Title: Small molecules in unwetted wood shavings from several timber species

Shavings were taken from dry, unwetted wood of several species that are used as building materials. They were analysed by reverse phase liquid chromatography with tandem mass spectrometry to characterise the extractives. The study asked whether these extractives affect how readily microbes grow on the wood. Compounds were named by matching fragment spectra to reference libraries, and the species are pooled here.

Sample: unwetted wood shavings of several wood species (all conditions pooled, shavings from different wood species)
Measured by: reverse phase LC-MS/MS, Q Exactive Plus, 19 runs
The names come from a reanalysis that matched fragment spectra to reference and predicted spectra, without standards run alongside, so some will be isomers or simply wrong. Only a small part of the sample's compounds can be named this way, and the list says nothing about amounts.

molecule	runs found in
Coniferyl aldehyde	18/19
Syringaldehyde	12/19
Sinapaldehyde	10/19
Citric acid	9/19
Piceatannol	5/19
Azelaic acid	4/19
Gallic acid	4/19
3,4,5-Trimethoxyphenol	3/19
Quinic acid	2/19

Coniferyl aldehyde and sinapaldehyde are intermediates of the monolignol pathway that builds lignin, and syringaldehyde is a related aldehyde released from lignin. Gallic acid and quinic acid are typical of wood phenolic and tannin chemistry, and piceatannol is a stilbene known from heartwood of some species. Because shavings from different woods are pooled, a given compound need not occur in every species.